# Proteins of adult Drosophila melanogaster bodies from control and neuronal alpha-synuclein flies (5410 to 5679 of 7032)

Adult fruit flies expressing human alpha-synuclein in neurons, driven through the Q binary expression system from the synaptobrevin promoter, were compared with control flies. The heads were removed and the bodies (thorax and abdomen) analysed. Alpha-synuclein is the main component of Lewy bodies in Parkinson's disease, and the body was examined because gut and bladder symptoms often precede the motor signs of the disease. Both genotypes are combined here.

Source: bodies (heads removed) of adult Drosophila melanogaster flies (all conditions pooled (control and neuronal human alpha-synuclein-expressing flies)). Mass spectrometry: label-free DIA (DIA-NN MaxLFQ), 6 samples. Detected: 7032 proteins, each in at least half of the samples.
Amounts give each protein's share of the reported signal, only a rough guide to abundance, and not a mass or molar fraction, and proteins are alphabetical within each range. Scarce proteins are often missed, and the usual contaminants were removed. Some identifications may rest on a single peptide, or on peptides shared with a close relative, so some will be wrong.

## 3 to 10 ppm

| gene | description |
| --- | --- |
| 5PtaseI | Inositol-polyphosphate 5-phosphatase |
| acs | Proton-coupled amino acid transporter-like protein acs |
| Adgf-B | Adenosine deaminase |
| Ag5r | Antigen 5-related, isoform A |
| AlaRS-m | Alanine--tRNA ligase, mitochondrial |
| Alg10 | Dol-P-Glc:Glc(2)Man(9)GlcNAc(2)-PP-Dol alpha-1,2-glucosyltransferase |
| alpha-Man-Ib | alpha-1,2-Mannosidase |
| Amnionless | Protein amnionless |
| anon-WO0140519.187 | GH03493p |
| Arfip | Arfaptin |
| Arip4 | Helicase ARIP4 |
| Arl5 | ADP-ribosylation factor-like 5 |
| Arr2 | Phosrestin-1 |
| Atg17 | Autophagy-related 17, isoform B |
| Atg2 | Autophagy-related 2, isoform A |
| BcDNA:AT04449 | AT04449p |
| BcDNA:AT26906 | MICOS complex subunit MIC13 |
| BcDNA:AT30027 | FI08349p |
| BcDNA:GH03108 | DnaJ homolog subfamily C member 21 |
| bchs | Blue cheese |
| Best2 | Bestrophin 2 |
| BG642167 | BG642167 |
| BG:DS01068.11 | RING-type E3 ubiquitin transferase |
| BNIP3 | BNIP3, isoform A |
| Brms1 | BRMS1 transcriptional repressor |
| bs17c12.y1 | MORN repeat-containing protein 5 |
| bun | Protein bunched, class 2/F/G isoform |
| bys | Bystin |
| c12.1 | Protein CWC15 homolog |
| Cdc23 | Cell division cycle 23, isoform A |
| CDC40 | Pre-mRNA-processing factor 17 |
| Cdk12 | Cyclin-dependent kinase 12 |
| CenB1A | Centaurin beta 1A |
| CG11976 | Uncharacterized protein, isoform B |
| CG12825-RA | IP04228p |
| CG13520 | DUF4821 domain-containing protein |
| CG15407 | MFS domain-containing protein |
| CG15612 | Uncharacterized protein, isoform B |
| CG1657 | Receptor-mediated endocytosis protein 6 homolog |
| CG1672 | Phosphatidylcholine 2-acylhydrolase |
| CG17465 | LD18032p |
| CG31915 | Glycosyltransferase 25 family member |
| CG32689 | Uncharacterized protein, isoform H |
| CG3634 | Protein ST7 homolog |
| CG4098-PA | Nudix hydrolase domain-containing protein |
| CG42286 | Uncharacterized protein, isoform E |
| CG5543 | Gastrulation defective protein 1 homolog |
| CG6693 | J domain-containing protein CG6693 |
| CG6712 | Probable ribosome production factor 1 |
| CG7065 | Uncharacterized protein CG7065 |
| CG9890 | Zinc finger protein 277 |
| CG9951 | Coiled-coil domain-containing protein 22 homolog |
| CheB42a | Chemosensory protein B 42a |
| Cnep1r2 | Nuclear envelope phosphatase-regulatory subunit 1 homolog |
| CNT2 | Sodium/nucleoside cotransporter |
| CoRest | REST corepressor |
| Cpr64Ad | Cuticular protein 64Ad |
| CR33258 | Uncharacterized protein, isoform B |
| CT11439 | Leucine-rich repeat-containing protein 59 |
| CT12789 | RE59221p |
| CT28709 | Uncharacterized protein, isoform A |
| Ctr9 | Ctr9, isoform A |
| cyp33 | Peptidyl-prolyl cis-trans isomerase E |
| Cyp4ac3 | Probable cytochrome P450 4ac3 |
| Damm | Daydream |
| Dgkepsilon | Diacylglycerol kinase |
| dind | Diamond |
| Dlg5 | Discs large 5, isoform A |
| dmCG14767 | Lysosomal-associated transmembrane protein |
| Dmel\CG10175 | carboxylesterase |
| Dmel\CG10286 | GH12023p |
| Dmel\CG10337 | ascorbate ferrireductase (transmembrane) |
| Dmel\CG10343 | GM16226p |
| Dmel\CG10344 | Palmitoyltransferase |
| Dmel\CG10750 | CG10750 protein |
| Dmel\CG10903 | 18S rRNA (guanine-N(7))-methyltransferase |
| Dmel\CG11123 | RH42110p |
| Dmel\CG11279 | GEO07182p1 |
| Dmel\CG11396 | RE19263p |
| Dmel\CG11475 | Sugar phosphate phosphatase |
| Dmel\CG12025 | RH22148p |
| Dmel\CG12069 | UT01108p |
| Dmel\CG12213 | Uncharacterized protein, isoform C |
| Dmel\CG1246 | RE02644p |
| Dmel\CG12609 | MADF domain-containing protein |
| Dmel\CG12963 | Uncharacterized protein, isoform G |
| Dmel\CG13404 | Plasminogen receptor (KT) |
| Dmel\CG13449 | Uncharacterized protein, isoform A |
| Dmel\CG13693 | DUF4201 domain-containing protein |
| Dmel\CG13872 | Uncharacterized protein |
| Dmel\CG13994 | E3 ubiquitin-protein ligase PPP1R11 |
| Dmel\CG14448 | AT10852p |
| Dmel\CG14645 | TA01180p |
| Dmel\CG14820 | Zinc carboxypeptidase A 1 |
| Dmel\CG14838 | Missing minor mitochondria |
| Dmel\CG15019 | GEO12024p1 |
| Dmel\CG15879 | AB hydrolase-1 domain-containing protein |
| Dmel\CG1677 | FI03239p |
| Dmel\CG17168 | RE68879p |
| Dmel\CG17387 | Coiled-coil domain-containing protein 39 |
| Dmel\CG17580 | AT18054p |
| Dmel\CG17776 | GEO10196p1 |
| Dmel\CG18132 | IP08350p |
| Dmel\CG18747 | Arrestin_C domain-containing protein |
| Dmel\CG1888 | RE61424p |
| Dmel\CG1909 | GH22690p |
| Dmel\CG1971 | LD03819p |
| Dmel\CG2258 | LD35927p |
| Dmel\CG2577 | non-specific serine/threonine protein kinase |
| Dmel\CG2926 | PHD and RING finger domain-containing protein 1 |
| Dmel\CG30002 | Peptidase S1 domain-containing protein |
| Dmel\CG31493 | IP08087p |
| Dmel\CG31635 | Uncharacterized protein, isoform C |
| Dmel\CG31697 | GEO10828p1 |
| Dmel\CG31709 | LP04712p |
| Dmel\CG3198 | RH42690p |
| Dmel\CG32448 | Small integral membrane protein 8 |
| Dmel\CG33296 | Uncharacterized protein, isoform B |
| Dmel\CG34041 | Uncharacterized protein, isoform F |
| Dmel\CG34298 | GEO11055p1 |
| Dmel\CG34457 | IP12443p |
| Dmel\CG3589 | Peroxisomal leader peptide-processing protease |
| Dmel\CG3894 | Neuralized-like protein 2 |
| Dmel\CG3906 | GH08205p |
| Dmel\CG42240 | Uncharacterized protein, isoform B |
| Dmel\CG4230 | Uncharacterized protein, isoform C |
| Dmel\CG42336 | Uncharacterized protein, isoform D |
| Dmel\CG42497 | GEO02620p1 |
| Dmel\CG43050 | MIP05874p |
| Dmel\CG4554 | DRIM domain-containing protein |
| Dmel\CG5196 | Palmitoyltransferase |
| Dmel\CG5404 | GH25012p |
| Dmel\CG5849 | Aminopeptidase |
| Dmel\CG5986 | Replication stress response regulator SDE2 |
| Dmel\CG6041 | LP11750p |
| Dmel\CG6435 | Lysozyme |
| Dmel\CG6479 | FI08815p |
| Dmel\CG6607 | Coiled-coil domain-containing protein 128 |
| Dmel\CG6980 | GH10293p |
| Dmel\CG7202 | TNF family profile domain-containing protein |
| Dmel\CG7222 | LD11371p |
| Dmel\CG7365 | Phospholipase B1, membrane-associated |
| Dmel\CG7402 | Sulfatase domain-containing protein |
| Dmel\CG7420 | Uncharacterized protein, isoform B |
| Dmel\CG7565 | FI19480p1 |
| Dmel\CG7685 | RE55916p |
| Dmel\CG7800 | FI02011p |
| Dmel\CG8192 | FI18007p1 |
| Dmel\CG8292 | FI06011p |
| Dmel\CG8630 | RE43130p |
| Dmel\CG8738 | Peptidase S1 domain-containing protein |
| Dmel\CG9316 | F-box domain-containing protein |
| Dmel\CG9578 | TIP41-like protein |
| Dmel\CG9747 | GH07782p |
| Dmel\CG9915 | Uncharacterized protein, isoform B |
| Dmel\CG9992 | GM01939p |
| Dredd | Caspase-8 |
| Drice | Caspase drICE |
| Dscam1 | Cell adhesion molecule Dscam1 |
| egr | Tumor necrosis factor family member eiger |
| eIF3f2 | Eukaryotic translation initiation factor 3 subunit F-2 |
| Evi5 | Ecotropic viral integration site 5 ortholog |
| f-cup | Flyers-cup, isoform F |
| FDY | Flagrante delicto Y, isoform D |
| Fip1 | FIP1-like 1 protein |
| frac | FI18763p1 |
| Fur1 | Furin-like protease 1, isoforms 1/1-X/2 |
| gi22945479 | Uncharacterized protein |
| GstE2 | Glutathione S transferase E2 |
| Herp | Homocysteine-induced endoplasmic reticulum protein, isoform A |
| Hnf4 | Transcription factor HNF-4 homolog |
| IKKbeta | Inhibitor of nuclear factor kappa-B kinase subunit beta |
| IntS10 | Integrator complex subunit 10 |
| Iru | E3 ubiquitin-protein ligase Iruka |
| ITP | Ion transport peptide, isoform C |
| JhI-21 | Amino acid transporter protein JHI-21 |
| Jon25Bii | Jonah 25Bii, isoform A |
| jtb | Jetboil |
| Kdm4B | Probable lysine-specific demethylase 4B |
| Khkl2 | MIP04348p |
| Klp98A | Kinesin-like protein Klp98A |
| l(2)37Cb | RNA helicase |
| l(3)72Dn | Lethal (3) 72Dn, isoform B |
| Larp7 | La ribonucleoprotein domain family member 7 |
| Liprin-beta | AT31531p |
| lt | Vacuolar protein sorting-associated protein 41 homolog |
| mag | Lipase |
| Magi | LD27118p |
| MCPH1 | Microcephalin, isoform D |
| Mctp | Multiple C2 and transmembrane domain-containing protein |
| Mer | Moesin/ezrin/radixin homolog 2 |
| MESR6 | Misexpression suppressor of ras 6, isoform B |
| MFS10 | FI19708p1 |
| mip130 | LD07342p |
| mip40 | LD06557p |
| Mocs1 | Molybdenum cofactor biosynthesis protein 1 |
| mof | Histone acetyltransferase MOF |
| mre11 | Double-strand break repair protein |
| Mst27D | IP12509p |
| NaPi-III | Phosphate transporter |
| Naus | CTTNBP2 N-terminal-like protein |
| NELF-B | Negative elongation factor B |
| Neos | Neosin, isoform A |
| Nep7 | Neprilysin 7 |
| nero | Deoxyhypusine hydroxylase |
| NEST:bs36c04 | polynucleotide adenylyltransferase |
| Ntmt | Alpha N-terminal protein methyltransferase 1 |
| nuf | Nuclear fallout, isoform J |
| Obp83g | GEO07581p1 |
| ohgt | Protein cereblon |
| Orct2 | Organic cation transporter-like protein |
| p120ctn | Adherens junction protein p120 |
| Pez | Pez, isoform A |
| PIG-N | GPI ethanolamine phosphate transferase 1 |
| PlexB | Plexin-B |
| Plp | Pericentrin-like protein, isoform F |
| Pnn | Pinin, isoform B |
| Pten | Phosphatidylinositol 3,4,5-trisphosphate 3-phosphatase and dual-specificity protein phosphatase PTEN |
| qtc | Protein quick-to-court |
| Rassf | LD40758p |
| Rbbp5 | Retinoblastoma-binding protein 5 homolog |
| rdgC | Serine/threonine-protein phosphatase rdgC |
| RfC38 | Replication factor C 38kD subunit, isoform A |
| Rich | Guanine nucleotide exchange factor subunit Rich |
| rictor | FI03615p |
| rnh1 | Ribonuclease H1 |
| RpL40 | Ubiquitin-ribosomal protein eL40 fusion protein |
| rswl | Mitochondrial ribonuclease P protein 1 homolog |
| rtet | BcDNA.LD28419 |
| S6kII | Non-specific serine/threonine protein kinase |
| Sce | E3 ubiquitin-protein ligase RING1 |
| Shc | DShc protein |
| slpr | Mitogen-activated protein kinase kinase kinase |
| SMC2 | Structural maintenance of chromosomes protein |
| Smyd4-3 | SET and MYND domain containing, class 4, member 3 |
| Snp | 3'-5' exonuclease Snipper |
| sordd1 | RING-type E3 ubiquitin transferase |
| SP103 | Peptidase S1 domain-containing protein |
| SP170 | Peptidase S1 domain-containing protein |
| spdi | FI18193p1 |
| spel1 | DNA mismatch repair protein spellchecker 1 |
| SPH97 | Peptidase S1 domain-containing protein |
| sphinx1 | Sphinx1 |
| spin | Protein spinster |
| Srrm234 | Serine-arginine repetitive matrix 2/3/4, isoform F |
| Sting | Stimulator of interferon genes protein homolog |
| Strump | WASH complex subunit homolog 5 |
| su(Hw) | Zinc finger protein su(Hw) |
| Su(var)2-10 | Suppressor of variegation 2-10, isoform I |
| Taf7 | Transcription initiation factor TFIID subunit 7 |
| TBC1D5 | GH10459p |
| TfIIFbeta | General transcription factor IIF subunit 2 |
| thetaTry | Trypsin theta |
| Timm29 | RE03721p |
| Trm7-32 | tRNA (cytidine(32)-2'-O)-methyltransferase |
| TTLL6B | AT11276p |
| ttm2 | Mitochondrial import inner membrane translocase subunit TIM50-B |
| tutl | Protein turtle |
| Ufsp1 | Probable Ufm1-specific protease 1 |
| Ugt36F1 | UDP-glucuronosyltransferase |
| Vha36-2 | FI16532p1 |
| VhaAC39-2 | Probable V-type proton ATPase subunit d 2 |
| VhaM9.7-c | V-type proton ATPase subunit |
| vtd | FI11703p |
| Wdr33 | LD24014p |
| wfs1 | Wolframin |
| wrm2 | Wurmchen 2, isoform A |
| Wwox | WW domain-containing oxidoreductase |
| yellow-h | Dopaminechrome tautomerase |
| zf30C | LD23102p |